## PA1825 (Transmembrane protein), Pseudomonas aeruginosa

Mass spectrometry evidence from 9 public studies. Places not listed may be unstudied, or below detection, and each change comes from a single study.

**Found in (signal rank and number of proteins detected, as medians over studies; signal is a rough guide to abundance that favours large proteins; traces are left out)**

• cultured cells (Pseudomonas aeruginosa with Pseudomonas phage WCHPA-P1): rank 1400 of 3400 (1 study)
• cultured cells: rank 1800 of 3500 (6 studies, 1100 to 2100)
• cultured cells (Pseudomonas aeruginosa with Pseudomonas phage phiKZ): rank 1900 of 3000 (2 studies, 1600 to 2200)

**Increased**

• Pseudomonas aeruginosa clinical isolate LESB58 grown in cation-adjusted Mueller-Hinton broth; carbenicillin (4 h) vs untreated 4 h control: 2.5x (n=4)
• Pseudomonas aeruginosa cultured in LB medium to early stationary phase; oxaborole-resistant mutant 10 vs wild type: 1.6x (n=4)
• Pseudomonas aeruginosa cultured in LB medium to early stationary phase; oxaborole-resistant mutant 11 vs wild type: 1.7x (n=4)